## Homo sapiens SMARCA4 (SWI/SNF-related matrix-associated actin-dependent regulator of chromatin subfamily A member 4) [P51532] (entries 1 to 270 of 810)

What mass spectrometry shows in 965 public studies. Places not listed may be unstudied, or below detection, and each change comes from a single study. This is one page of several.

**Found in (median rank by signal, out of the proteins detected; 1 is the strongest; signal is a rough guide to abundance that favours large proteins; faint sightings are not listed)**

  embryoid bodies — rank 130 of 7200 (1 study)
  fibroblasts (Homo sapiens with Human betaherpesvirus 5) — rank 240 of 6900 (1 study)
  MEL202 R625G-DEG cells — rank 260 of 7900 (1 study)
  KBM-7 cells — rank 280 of 7500 (1 study)
  OCI-Ly1 cells — rank 300 of 7900 (1 study)
  D283 Med cells — rank 330 of 9600 (1 study)
  stem cell-derived cerebral organoids — rank 270 of 5600 (1 study)
  K029A cells — rank 300 of 6600 (1 study)
  iPSC-derived neuronal cells — rank 340 of 7600 (1 study)
  CHP-212 cells — rank 170 of 1900 (1 study)
  KYSE-270 cells — rank 410 of 8300 (1 study)
  NCI-H660 cells — rank 440 of 9500 (1 study)
  embryonic stem cells — rank 400 of 7100 (6 studies, 170 to 1400)
  MOLT-4 cells — rank 360 of 5600 (2 studies, 230 to 480)
  TT cells — rank 430 of 8100 (1 study)
  SF188 cells — rank 270 of 2800 (1 study)
  Flp-In T-REx 293 cells — rank 480 of 8300 (1 study)
  SK-N-BE(2) cells (Homo sapiens with Human alphaherpesvirus 3) — rank 410 of 5600 (1 study)
  iPSC-derived neural cells — rank 510 of 8300 (1 study)
  MAST109 cells — rank 530 of 8700 (1 study)
  KCNR cells — rank 540 of 8700 (1 study)
  RH36 cells — rank 380 of 4300 (1 study)
  Ewing sarcoma xenograft tumors (Homo sapiens with Mus musculus) — rank 440 of 5600 (1 study)
  fibroblasts (Homo sapiens with Murine respirovirus) — rank 530 of 7300 (1 study)
  Mast97 cells — rank 580 of 8700 (1 study)
  SU.86.86 cells — rank 560 of 7900 (1 study)
  HCT-15 cells — rank 470 of 5400 (1 study)
  MD55A3 cells — rank 590 of 7700 (1 study)
  N/TERT-1 keratinocytes — rank 560 of 6900 (1 study)
  HFFF-TERT fibroblasts (Homo sapiens with Human betaherpesvirus 5) — rank 570 of 7000 (2 studies, 340 to 800)
  BT-20 cells — rank 610 of 8100 (1 study)
  iPS cells — rank 400 of 3400 (5 studies, 340 to 1300)
  Huh7 cells (Homo sapiens with SARS coronavirus) — rank 580 of 6500 (1 study)
  iPSC-derived cardioids — rank 500 of 4600 (1 study)
  TIG-3 cells — rank 620 of 6700 (1 study)
  VCaP cells — rank 640 of 7100 (1 study)
  UPMD2 cells — rank 430 of 3200 (1 study)
  HLE-B3 cells — rank 530 of 4600 (1 study)
  iPSC-derived neurons — rank 640 of 6600 (5 studies, 360 to 2300)
  HPB-ALL cells — rank 450 of 3200 (1 study)
  induced pluripotent stem cells — rank 660 of 7000 (20 studies, middle half 530 to 900)
  iPSC-derived cardiac cells — rank 660 of 6800 (1 study)
  Huh7 cells (Homo sapiens with MERS coronavirus) — rank 660 of 6900 (1 study)
  neural stem cells — rank 730 of 8400 (2 studies, 670 to 790)
  lentoid bodies — rank 760 of 8700 (1 study)
  DKFZ-BT40 cells — rank 620 of 5600 (1 study)
  1BR3-hTERT cells — rank 710 of 7400 (1 study)
  renal proximal tubular epithelial cells (Homo sapiens with BK polyomavirus) — rank 760 of 7500 (1 study)
  NT2-D1 cells — rank 610 of 4800 (1 study)
  cancer cell lines — rank 750 of 7300 (1 study)
  H9 embryonic stem cells — rank 600 of 4600 (1 study)
  COR-L24 cells — rank 820 of 8500 (1 study)
  urothelial cells — rank 770 of 7500 (1 study)
  renal proximal tubular epithelial cells — rank 780 of 7500 (1 study)
  urothelial cells (Homo sapiens with BK polyomavirus) — rank 780 of 7500 (1 study)
  WaGa cells (Homo sapiens with Merkel cell polyomavirus) — rank 580 of 4200 (1 study)
  SH-SY5Y cells — rank 760 of 7100 (15 studies, middle half 440 to 970)
  RS4;11 cells — rank 700 of 5800 (1 study)
  P12-ICHIKAWA cells — rank 530 of 3300 (1 study)
  KMS-34 cells — rank 630 of 4700 (1 study)
  hESC-derived organoids — rank 780 of 7200 (1 study)
  T-ALL cells — rank 640 of 4800 (2 studies, 440 to 840)
  EOL-1 cells — rank 720 of 5900 (1 study)
  JJN-3 cells — rank 870 of 8400 (1 study)
  THP-1 macrophages (Homo sapiens with Vaccinia virus) — rank 800 of 7200 (1 study)
  NB1 cells — rank 880 of 8300 (2 studies, 520 to 1200)
  tumor pericytes — rank 730 of 5600 (1 study)
  GSC456 glioblastoma stem cells — rank 810 of 7000 (1 study)
  RD cells — rank 860 of 7700 (2 studies, 480 to 1200)
  fibroblasts — rank 820 of 7000 (4 studies, 490 to 1600)
  hepatic progenitor cells — rank 570 of 3400 (1 study)
  LM2 cells — rank 860 of 7400 (1 study)
  NCI-H929 cells — rank 920 of 8500 (1 study)
  RC-K8 cells — rank 880 of 7800 (1 study)
  TEX cells — rank 820 of 6800 (1 study)
  T2 cells — rank 690 of 4700 (1 study)
  JeKo-1 cells — rank 760 of 5500 (1 study)
  Hep3B2.1-7 cells — rank 830 of 6600 (1 study)
  PeTa cells — rank 620 of 3700 (1 study)
  Merkel cell carcinoma xenograft tumor (Homo sapiens with Mus musculus) — rank 1100 of 11000 (1 study)
  HSMM-C3 cells — rank 660 of 4100 (1 study)
  PL-21 cells — rank 780 of 5700 (1 study)
  KARPAS-45 cells — rank 600 of 3400 (1 study)
  HaCaT cells (Homo sapiens with Human alphaherpesvirus 1) — rank 790 of 5800 (1 study)
  HCCLM3 cells — rank 790 of 5800 (1 study)
  293T cells (Homo sapiens with Severe acute respiratory syndrome coronavirus 2) — rank 910 of 7600 (1 study)
  fibroblasts (Homo sapiens with human cytomegalovirus) — rank 850 of 6600 (1 study)
  ovarian tumor — rank 900 of 7300 (3 studies, 770 to 2000)
  cerebral organoids — rank 800 of 5700 (8 studies, middle half 560 to 1300)
  iPSC-derived retinal pigment epithelium — rank 920 of 7600 (1 study)
  mammary epithelial and breast cancer cell lines — rank 700 of 4300 (1 study)
  neuroblastoma cells — rank 550 of 2700 (2 studies, 330 to 780)
  UT-7 cells — rank 820 of 5900 (1 study)
  NBL-S cells — rank 670 of 3900 (1 study)
  pluripotent stem cell-derived neurons — rank 690 of 4100 (1 study)
  PEER cells — rank 630 of 3400 (1 study)
  GP2d cells — rank 860 of 6200 (1 study)
  HEL92.1.7 cells — rank 840 of 5800 (1 study)
  PLB-985 cells — rank 850 of 5900 (1 study)
  CHME3 cells — rank 690 of 3800 (1 study)
  RD cells (Homo sapiens with Enterovirus A71) — rank 570 of 2600 (1 study)
  Burkitt lymphoma tumor — rank 790 of 4900 (1 study)
  293T cells — rank 830 of 5400 (2 studies, 800 to 860)
  tumor — rank 900 of 6200 (1 study)
  Mono-Mac-6 cells — rank 900 of 6000 (1 study)
  proximal tubular epithelial cells — rank 930 of 6400 (1 study)
  SNU-423 cells — rank 950 of 6600 (1 study)
  HAP1 cells — rank 990 of 7100 (10 studies, middle half 540 to 1300)
  HFFF-TERT fibroblasts (Homo sapiens with Vaccinia virus) — rank 980 of 6900 (2 studies, 560 to 1400)
  SIG-M5 cells — rank 900 of 5800 (1 study)
  KG-1a cells — rank 910 of 6000 (1 study)
  frontal lobe — rank 640 of 3000 (1 study)
  A673 cells — rank 910 of 5900 (2 studies, 330 to 1500)
  Jurkat cells — rank 910 of 5900 (18 studies, middle half 710 to 1300)
  induced neurons — rank 910 of 5900 (5 studies, 680 to 1700)
  CCRF-CEM cells — rank 720 of 3600 (1 study)
  451Lu cells — rank 750 of 4000 (1 study)
  VL-17A cells — rank 940 of 6100 (1 study)
  SW480 and SW620 cells — rank 730 of 3700 (1 study)
  pluripotent stem cells — rank 910 of 5600 (1 study)
  MCF7 and T47D cells — rank 1000 of 7400 (1 study)
  MM6 cells — rank 930 of 5900 (1 study)
  OCI-AML5 cells — rank 930 of 5900 (1 study)
  SU-DIPGXIII cells — rank 620 of 2600 (1 study)
  ME-1 cells — rank 920 of 5800 (1 study)
  OCI-AML2 cells — rank 890 of 5200 (2 studies, 840 to 940)
  RPMI-8226 cells — rank 970 of 6200 (2 studies, 950 to 990)
  iPSC-derived podocytes — rank 720 of 3400 (1 study)
  HL-60 cells — rank 910 of 5400 (5 studies, 280 to 1700)
  NT2 cells — rank 970 of 6100 (2 studies, 710 to 1200)
  SKM-1 cells — rank 970 of 6000 (1 study)
  gastric cancer cell lines — rank 1100 of 7500 (1 study)
  thymus — rank 700 of 3100 (1 study)
  HFFF-TERT fibroblasts — rank 1000 of 6900 (2 studies, 590 to 1500)
  cultured cancer cells — rank 1200 of 8300 (1 study)
  KG-1 cells — rank 980 of 6000 (1 study)
  OMM2.3 cells — rank 730 of 3300 (1 study)
  SCC13 cells — rank 840 of 4400 (1 study)
  WM239A cells — rank 1100 of 7200 (1 study)
  Kasumi-1 cells — rank 860 of 4500 (3 studies, 680 to 880)
  neural progenitor cells — rank 970 of 5700 (5 studies, 680 to 1400)
  SET-2 cells — rank 1000 of 5900 (1 study)
  Caco-2 cells (Homo sapiens with Severe acute respiratory syndrome coronavirus 2) — rank 920 of 5100 (4 studies, 620 to 1400)
  C-28/I2 cells — rank 800 of 3800 (1 study)
  SK-N-BE(2) cells — rank 1100 of 6600 (2 studies, 340 to 1800)
  1321N1 cells — rank 1400 of 11000 (1 study)
  LP-1 cells — rank 1200 of 8100 (1 study)
  brainstem organoids — rank 720 of 3000 (1 study)
  SNU-C5 cells (Homo sapiens with Escherichia coli) — rank 1300 of 9100 (1 study)
  MDA-MB-435 cells — rank 600 of 2000 (1 study)
  SaOS-2 cells — rank 1100 of 7000 (1 study)
  LUHMES cells — rank 920 of 4700 (2 studies, 660 to 1200)
  diffuse intrinsic pontine glioma cells — rank 690 of 2600 (1 study)
  Hs 578T cells — rank 1000 of 5600 (2 studies, 960 to 1100)
  U937 cells — rank 990 of 5400 (6 studies, 830 to 2600)
  HEK293T cells (Homo sapiens with Severe acute respiratory syndrome coronavirus 2) — rank 980 of 5200 (1 study)
  Ewing sarcoma cells — rank 1200 of 7300 (1 study)
  MKL-1 cells (Homo sapiens with Merkel cell polyomavirus) — rank 850 of 3900 (1 study)
  urothelial tumoroids — rank 840 of 3800 (1 study)
  DKFZ-BT66 cells — rank 1000 of 5700 (1 study)
  trophectoderm-like cells — rank 1300 of 8600 (1 study)
  neural stem cell spheroids — rank 700 of 2600 (1 study)
  osteosarcoma cells — rank 1200 of 7100 (1 study)
  OCI-AML3 cells — rank 900 of 4300 (3 studies, 620 to 1000)
  iPSC-derived astrocytes (Homo sapiens with JC polyomavirus) — rank 1200 of 7600 (1 study)
  SD-1 cells — rank 1000 of 5700 (1 study)
  hepatocyte-like cells — rank 790 of 3300 (1 study)
  THP-1 cells (Homo sapiens with Semliki Forest virus) — rank 970 of 4900 (1 study)
  prostate cancer cells — rank 1200 of 7100 (3 studies, 400 to 1300)
  iPSC-derived cortical neurons — rank 1000 of 5500 (2 studies, 860 to 1200)
  ventricular zone — rank 710 of 2600 (1 study)
  low-grade serous ovarian cancer cells — rank 810 of 3400 (1 study)
  ALL-SIL cells — rank 800 of 3300 (1 study)
  T-REx-293 cells — rank 1200 of 7100 (2 studies, 810 to 1500)
  Huh7 cells (Homo sapiens with Severe acute respiratory syndrome coronavirus 2) — rank 1100 of 5900 (2 studies, 790 to 1400)
  LOUCY cells — rank 850 of 3600 (1 study)
  SEM cells — rank 1300 of 8100 (1 study)
  NLF cells — rank 850 of 3600 (1 study)
  MOLT-16 cells — rank 820 of 3400 (1 study)
  KM12L4a cells — rank 1100 of 5600 (1 study)
  MM.1S cells — rank 1000 of 5400 (7 studies, 75 to 3500)
  U1 cells (Homo sapiens with Human immunodeficiency virus 1) — rank 1200 of 6400 (1 study)
  MV4-11 cells — rank 1100 of 6300 (6 studies, 680 to 1700)
  92-1 cells — rank 780 of 2900 (1 study)
  iPSC-derived dopaminergic neurons — rank 1400 of 8800 (1 study)
  K562 cells — rank 1100 of 5900 (22 studies, middle half 660 to 1300)
  BE(2)-C cells — rank 1100 of 5400 (2 studies, 1000 to 1100)
  ML-2 cells — rank 1100 of 5800 (1 study)
  ovarian clear cell carcinoma cells — rank 1100 of 6100 (1 study)
  SNU-C5 cells — rank 1300 of 8000 (1 study)
  SK-MEL-28 cells — rank 1200 of 7000 (2 studies, 1100 to 1400)
  medulloblastoma tumor — rank 1300 of 8300 (1 study)
  SUP-T1 cells — rank 780 of 2700 (2 studies, 640 to 920)
  giant cell tumor of bone cells — rank 1300 of 7000 (1 study)
  A375 cells — rank 1200 of 6000 (13 studies, middle half 830 to 1500)
  U-87 MG cells — rank 1300 of 7400 (3 studies, 1200 to 1700)
  B cells — rank 1100 of 4900 (2 studies, 260 to 1800)
  HEK293T cells (Homo sapiens with Human immunodeficiency virus 2) — rank 450 of 890 (1 study)
  OPM-2 cells — rank 1400 of 8100 (1 study)
  bone marrow mesenchymal progenitor cells — rank 890 of 3500 (1 study)
  MO3.13 cells — rank 630 of 1700 (3 studies, 470 to 850)
  ChiPS4 cells — rank 950 of 3900 (1 study)
  medulloblastoma — rank 1300 of 7700 (2 studies, 1300 to 1400)
  OCI cells — rank 830 of 2900 (1 study)
  PSN1 cells — rank 1500 of 8900 (1 study)
  HPAC cells — rank 1200 of 6100 (1 study)
  SW1990 cells — rank 1300 of 7000 (1 study)
  Calu-3 cells (Homo sapiens with Severe acute respiratory syndrome coronavirus 2) — rank 1300 of 7400 (3 studies, 930 to 3100)
  HSB-2 cells — rank 900 of 3300 (1 study)
  retinal pigment epithelium — rank 1300 of 7100 (1 study)
  IMR-32 cells — rank 890 of 3200 (1 study)
  SW620 cells — rank 1100 of 5000 (6 studies, 730 to 1600)
  SK-N-SH cells (Homo sapiens with Severe acute respiratory syndrome coronavirus 2) — rank 1100 of 4600 (1 study)
  urothelial tumor cells — rank 970 of 3700 (1 study)
  foreskin fibroblasts — rank 1400 of 7200 (1 study)
  C1R cells — rank 760 of 2200 (1 study)
  MCF7-TR cells — rank 900 of 3100 (1 study)
  kidney tubular epithelial cells — rank 1500 of 9200 (1 study)
  A1847 cells — rank 1100 of 4400 (1 study)
  Expi293F cells — rank 940 of 3400 (1 study)
  neurons — rank 1200 of 5800 (1 study)
  OECM-1 cells — rank 1300 of 6700 (1 study)
  iPSC-derived cardiomyocyte differentiation culture — rank 1100 of 4400 (1 study)
  HEK293T cells — rank 1200 of 5400 (43 studies, middle half 940 to 1800)
  colorectal cancer organoids — rank 1300 of 6200 (3 studies, 1200 to 1500)
  HT-29 cells — rank 1400 of 7100 (6 studies, 340 to 1900)
  QBI-293 cells — rank 1400 of 7000 (1 study)
  CD4+ T cells — rank 1400 of 7700 (3 studies, 1200 to 1900)
  dermal lymphatic endothelial cells — rank 1100 of 4600 (1 study)
  cortical organoids — rank 1200 of 4900 (4 studies, 350 to 1600)
  HFFF-TERT fibroblasts (Homo sapiens with human cytomegalovirus) — rank 1300 of 5800 (1 study)
  MDA-MB-468 cells — rank 1300 of 6200 (4 studies, 600 to 2400)
  ovary — rank 1000 of 3600 (2 studies, 660 to 1400)
  THP-1 cells — rank 1300 of 5900 (13 studies, middle half 1000 to 1500)
  glioblastoma stem cells — rank 830 of 2500 (1 study)
  T24 cells — rank 1300 of 5700 (3 studies, 880 to 2100)
  HMC3 cells — rank 1500 of 8100 (2 studies)
  MCF-7 cells — rank 1200 of 4800 (28 studies, middle half 1000 to 1700)
  PC-3 and PC-3M cells — rank 880 of 2600 (1 study)
  double-positive cells — rank 1300 of 5800 (1 study)
  SUM159PT cells — rank 1300 of 5600 (6 studies, 470 to 2400)
  kidney organoids — rank 1100 of 3800 (2 studies, 960 to 1200)
  LS180 cells — rank 1800 of 11000 (1 study)
  BxPC-3 cells — rank 1000 of 3400 (2 studies)
  H441 cells — rank 1500 of 7600 (3 studies, 160 to 1700)
  HCT116 cells — rank 1300 of 5400 (31 studies, middle half 1100 to 1700)
  LNCaP cells — rank 1400 of 6000 (7 studies, 800 to 2400)
  BT-549 cells — rank 1400 of 5900 (4 studies, 690 to 2300)
  KM12SM cells — rank 1400 of 6700 (1 study)
  Caco-2 cells — rank 1300 of 5200 (5 studies, 750 to 2900)
  H4 cells — rank 1300 of 5100 (1 study)
  Huh7 cells — rank 1500 of 7200 (11 studies, middle half 980 to 1900)
  breast cell lines — rank 880 of 2300 (1 study)
  iPSC-derived microglia — rank 1500 of 6700 (2 studies, 1000 to 2000)
  HEK293 cells — rank 1400 of 6000 (43 studies, middle half 1000 to 1700)
  Flp-In 293 cells — rank 1600 of 7700 (1 study)
  HK-2 cells (Homo sapiens with Severe acute respiratory syndrome coronavirus 2) — rank 1200 of 4300 (1 study)
  22Rv1 cells — rank 1400 of 5200 (7 studies, 990 to 2500)
  ERα-CALUX cells — rank 1300 of 4700 (1 study)
  bladder cancer cell lines — rank 1300 of 4900 (1 study)
  H460 cells — rank 1500 of 6500 (1 study)
  iPSC-derived midbrain progenitor cells — rank 1600 of 6700 (1 study)
  cervical squamous cell carcinoma cells — rank 1500 of 6300 (1 study)
  HD-MB03 cells — rank 1300 of 4300 (2 studies, 1000 to 1500)
  HaCaT cells — rank 1600 of 7100 (4 studies, 780 to 2100)
  LM3 cells — rank 1400 of 5300 (1 study)
  SW480 cells — rank 1600 of 6500 (9 studies, middle half 1000 to 1800)
  Ramos cells — rank 1300 of 4500 (5 studies, 940 to 1700)
  prostate tumor xenograft — rank 750 of 1500 (1 study)
  low-grade serous ovarian carcinoma cell lines — rank 1400 of 5500 (1 study)